## Beta-galactosidase-1-like protein (Glb1l) in Mus musculus

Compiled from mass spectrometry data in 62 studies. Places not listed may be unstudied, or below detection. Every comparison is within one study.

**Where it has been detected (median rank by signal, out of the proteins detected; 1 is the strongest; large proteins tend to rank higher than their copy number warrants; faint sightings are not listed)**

tendon — #65 of 2300 (1 study)
urine — #290 of 640 (3 studies, 260 to 410)
sperm — #950 of 4200 (3 studies, 740 to 1500)
kidney tubules — #1600 of 6100 (2 studies, 1400 to 1800)
bone marrow-derived macrophages — #1900 of 6400 (2 studies, 1500 to 2300)
testis — #2500 of 8400 (3 studies, 1000 to 7200)
kidney — #2400 of 6300 (14 studies, middle half 1700 to 2800)
round spermatids — #3000 of 6100 (2 studies, 2700 to 3200)
liver endothelial cells — #2700 of 4100 (1 study)
gonadal white adipocytes — #3700 of 7600 (1 study)
gonadal adipose tissue — #3500 of 6400 (1 study)
stomach — #4200 of 7700 (1 study)
podocytes — #4300 of 7400 (1 study)
subcutaneous white adipose tissue — #4000 of 6100 (1 study)
liver sinusoidal endothelial cells — #4200 of 6500 (1 study)
embryonic fibroblasts — #5000 of 8900 (2 studies, 3900 to 6100)
liver — #4500 of 7100 (9 studies, middle half 4100 to 4900)
microglia — #4100 of 6000 (3 studies, 820 to 4500)
glomerulus — #4700 of 7200 (2 studies, 4200 to 5200)
lung fibroblasts — #4700 of 7100 (1 study)
visceral adipose tissue — #5400 of 8700 (1 study)
subcutaneous adipose tissue — #5400 of 8700 (1 study)
fibroblasts — #5300 of 7900 (1 study)
glomeruli — #6000 of 9700 (1 study)
brain — #6700 of 11000 (1 study)

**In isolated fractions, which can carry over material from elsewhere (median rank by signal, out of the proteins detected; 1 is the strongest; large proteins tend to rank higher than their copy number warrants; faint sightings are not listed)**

bone marrow, cytoplasm — #2000 of 8000 (1 study)
bone marrow, membranes — #2500 of 8900 (1 study)

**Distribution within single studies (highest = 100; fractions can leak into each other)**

kidney 100, liver 30, brain 15
kidney 100, gonadal adipose tissue 34, subcutaneous white adipose tissue 28, liver 25, down to lung 10

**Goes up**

kidney of adult mice | unilateral ureteral obstruction vs sham operation | 1.5x (n=5)
lung tissue of mice | bleomycin-induced fibrosis at day 28 vs healthy day 0 | 1.6x (n=4)
quiescent primary lung fibroblasts from mice, grown to confluence in culture | 32 °C vs 37 °C, both in 350 mOsm/l medium | 1.4x (n=2)
cultured primary mouse mast cells | IL-4 and IL-33 vs untreated | 1.6x (n=4)
cultured primary mouse mast cells | IgE, IL-4 and IL-33 vs untreated | 2.1x (n=4)
spleen of C57BL/6J mice | 4 weeks vs 1 week of age | 2.6x (n=10)

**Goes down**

Hoxb8-immortalized myeloid progenitors from C57BL/6 mice differentiated into macrophages in culture | CCDC134 knockout vs control sgRen | 1.6x (n=4)
livers of adult female mice after 24 h fasting | hepatocyte Tsc1 knockout vs wild type | 1.4x (n=4)
liver of mice | high-fat diet vs normal chow diet | 1.5x (n=8)
paw skin (dermis and epidermis) of C57BL/6J mice | 14-week-old vs 4-week-old females | 1.8x (n=4)
sciatic nerve of C57BL/6J mice | 14-week-old vs 4-week-old females | quantified only in female 4 wk (n=3)

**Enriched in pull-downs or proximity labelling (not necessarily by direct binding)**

anti-HA pull-downs from immortalized mouse embryonic fibroblasts | LysoTag lysosome IP vs mock IP, wild-type VPS35 | 20x (n=6)
anti-HA pull-downs from immortalized mouse embryonic fibroblasts | LysoTag lysosome IP vs mock IP, VPS35 D620N | 58x (n=6)
anti-HA pull-downs from homozygous VPS35 D620N knock-in mouse embryonic fibroblasts | LysoTag lysosome IP vs mock IP | 5.8x (n=6)
lysosome immunoprecipitates from liver of adult mice | LysoTag (L+) lysosome IP vs control (L-) IP | 43x (n=3)

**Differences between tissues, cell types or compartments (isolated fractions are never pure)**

Mus musculus | kidney vs brain | 6.6x higher (n=2)
Mus musculus nuclear extract | kidney vs liver, ZT7 | 8.9x higher (n=3)
Mus musculus nuclear extract | kidney vs liver, ZT10 | 15x higher (n=3)
Mus musculus | liver vs brain | 2x higher (n=2)